Homo sapiens PLLP – Plasmolipin

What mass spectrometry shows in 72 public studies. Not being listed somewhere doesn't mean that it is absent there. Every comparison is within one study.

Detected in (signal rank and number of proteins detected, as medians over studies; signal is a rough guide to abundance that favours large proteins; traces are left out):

  trigeminal ganglion [no. 160 of 2300 (1 study)]
  brainstem [no. 230 of 4000 (1 study)]
  substantia nigra [no. 260 of 4800 (3 studies, 110 to 930)]
  temporal cortex [no. 310 of 4800 (2 studies, 220 to 400)]
  entorhinal cortex [no. 370 of 4800 (1 study)]
  CA1 region of hippocampus [no. 420 of 5300 (1 study)]
  perirhinal cortex [no. 540 of 4900 (1 study)]
  brain [no. 610 of 4700 (3 studies, 36 to 2200)]
  hippocampus [no. 630 of 4700 (2 studies, 360 to 900)]
  cerebral cortex [no. 680 of 4600 (4 studies, 530 to 880)]
  white matter [no. 520 of 2600 (5 studies, 67 to 4200)]
  NCI-H2030 cells [no. 1200 of 6200 (1 study)]
  kidney tubules [no. 1100 of 5000 (1 study)]
  PSN1 cells [no. 1500 of 8900 (1 study)]
  motor cortex [no. 910 of 3000 (1 study)]
  jejunal enteroids [no. 1400 of 6700 (1 study)]
  alveoli [no. 620 of 1400 (1 study)]
  frontal cortex [no. 1800 of 5500 (2 studies, 690 to 3000)]
  premotor cortex [no. 1700 of 3700 (1 study)]
  jejunal mucosa [no. 2300 of 6400 (1 study)]
  glioblastoma [no. 2000 of 4300 (2 studies, 1500 to 2500)]
  Caco-2 cells [no. 2300 of 5200 (1 study)]
  HepG2 cells [no. 2800 of 7800 (9 studies, middle half 2200 to 3800)]
  jejunal enterocytes [no. 2600 of 6200 (1 study)]
  epithelium overlying fibroblastic foci [no. 1700 of 2500 (1 study)]
  pancreatic duct-like organoids [no. 2200 of 3900 (1 study)]
  KYSE-270 cells [no. 3400 of 8300 (1 study)]
  blastocyst [no. 3100 of 5800 (1 study)]
  LNCaP AI cells [no. 3400 of 6700 (1 study)]
  exocrine pancreas [no. 3500 of 6700 (1 study)]
  Caco-2 cells (Homo sapiens with Severe acute respiratory syndrome coronavirus 2) [no. 3300 of 5200 (1 study)]
  high-grade glioma [no. 3100 of 4600 (1 study)]
  prefrontal cortex [no. 4300 of 8500 (1 study)]
  kidney cortex [no. 3200 of 4600 (2 studies, 2100 to 4300)]
  Huh7 cells [no. 4300 of 8200 (3 studies, 1500 to 5500)]
  trophectoderm-like cells [no. 5000 of 8600 (1 study)]
  lung [no. 5200 of 8300 (2 studies, 3800 to 6600)]
  gastric cancer cell lines [no. 5100 of 7500 (1 study)]
  SNU-C5 cells (Homo sapiens with Escherichia coli) [no. 6100 of 9100 (1 study)]

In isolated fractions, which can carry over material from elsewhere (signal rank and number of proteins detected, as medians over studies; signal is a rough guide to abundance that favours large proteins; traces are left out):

  brain white matter, myelin [no. 3 of 4600 (1 study)]
  substantia nigra, neuromelanin granules [no. 340 of 1800 (1 study)]
  white matter, extracellular vesicles [no. 720 of 3500 (1 study)]
  spinal cord, synaptoneurosomes [no. 1500 of 5500 (1 study)]

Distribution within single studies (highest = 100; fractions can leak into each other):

  KYSE-270 cells 100, TT cells 9, SU.86.86 cells 4
  HepG2 cells 100, PLC/PRF/5 cells 61, HuH-6 cells 34, Huh7 cells 16, down to SNU-182 cells 1
  NCI-H2030 cells 100, MCF7 cells 14, A431 cells 9
  HepG2 cells 100, PLC/PRF/5 cells 61, Huh-6 cells 34, HuH-1 cells 16, down to SNU-182 cells 1
  fractions of MDA-MB-231 cells: motile vesicles 100, large extracellular vesicles 88, blebbisomes 80, small extracellular vesicles 12

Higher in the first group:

  FBL knockdown vs scrambled control, 96 h, in cultured human cells: 1.7-fold (n=3)
  STM METTL3 inhibitor vs DMSO, in cultured human cells: 1.6-fold (n=4)
  chronic heat stress 39 °C for 4 days vs 37 °C, Hsp90β knockout, in human HEK293T cells: 1.7-fold (n=3)
  10 mM FAC vs untreated, in human Huh7 hepatoma cells: 1.5-fold (n=4)
  1 mM FAC with copper vs untreated, in human Huh7 hepatoma cells: 1.6-fold (n=4)
  apical-out suspension culture vs Matrigel culture, both in differentiation medium for 6 days, in human jejunal enteroids derived from adult stem cells: 2.2-fold (n=4)
  KSFM vs MEM culture medium in RWPE-1 cells, in human RWPE-1 benign prostate epithelial cells: 2.6-fold (n=3)
  SW620 vs SW480 cells, in human SW620 colorectal adenocarcinoma cells vs human SW480 colorectal adenocarcinoma cells: 1.3-fold (n=3)

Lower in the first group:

  22Rv1 prostate cancer cells vs benign RWPE-1 cells, both in MEM, in human 22Rv1 prostate cancer cells vs human RWPE-1 benign prostate epithelial cells: quantified only in RWPE-1 MEM (n=3)
  development group (neonates and infants) vs children and adults, in brain microvessels isolated from post-mortem human cortex: 2.7-fold (n=10)
  chronic heat stress 39 °C for 1 day vs 37 °C, wild type, in human HEK293T cells: 2.8-fold (n=3)
  chronic heat stress 39 °C for 4 days vs 37 °C, wild type, in human HEK293T cells: 1.6-fold (n=3)
  chronic heat stress 39 °C for 4 days vs 37 °C, Hsp90α knockout, in human HEK293T cells: 1.5-fold (n=3)
  lesional vs non-lesional skin of psoriasis patients, in laser-microdissected inner epidermis (excluding stratum corneum) of human skin biopsies: 3.5-fold (n=8)
  lesional psoriasis skin vs healthy control skin, in laser-microdissected inner epidermis (excluding stratum corneum) of human skin biopsies: 3.1-fold (n=8)
  LNCaP prostate cancer cells vs benign RWPE-1 cells, both in MEM, in human LNCaP prostate cancer cells vs human RWPE-1 benign prostate epithelial cells: quantified only in RWPE-1 MEM (n=3)
  lung tumor vs normal tumor-adjacent tissue, in lung tissue of non-small cell lung cancer patients: 2.8-fold (n=25)
  large cell neuroendocrine carcinoma vs adenocarcinoma, in early-stage non-small cell lung cancer tumours: 1.4-fold (n=10)
  PC3 prostate cancer cells vs benign RWPE-1 cells, both in MEM, in human PC3 prostate cancer cells vs human RWPE-1 benign prostate epithelial cells: quantified only in RWPE-1 MEM (n=3)
  MS chronic inactive lesion vs control white matter, in laser-microdissected formalin-fixed post-mortem human brain tissue: 31-fold (n=3)
  MS chronic inactive lesion vs MS periplaque white matter, in laser-microdissected formalin-fixed post-mortem human brain tissue: 20-fold (n=3)

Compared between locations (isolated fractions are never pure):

  density fraction 4 (endo-lysosomal-enriched EVs) vs fraction 1 (plasma membrane-enriched EVs), in extracellular vesicles isolated by density gradient from postmortem brain tissue of individuals with Alzheimer's disease: 5.8-fold lower (n=8)
  epithelium overlying fibroblastic foci vs IPF alveoli, in laser-capture microdissected formalin-fixed lung tissue from humans: 3.1-fold lower (n=11)
  fibroblastic foci vs IPF alveoli, in laser-capture microdissected formalin-fixed lung tissue from humans: quantified only in IPF alveoli (n=12)
  HepG2 cells vs PH5CH hepatocytes, in Homo sapiens: quantified only in HepG2 (n=3)
  MoVes vs small EVs, in extracellular vesicles from human MDA-MB-231 breast cancer cells: 6.3-fold higher (n=3)
  islets vs exocrine tissue, non-pregnant, in Homo sapiens: 3.3-fold lower (n=6)
  white matter vs cortex in control brain, in laser-microdissected formalin-fixed post-mortem human brain tissue: 5.9-fold higher (n=3)

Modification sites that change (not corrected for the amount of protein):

  S14 phosphorylation (Q9Y342): glucagon vs vehicle, in human hepatocellular carcinoma cells, phosphopeptide-enriched: 2-fold higher (n=4)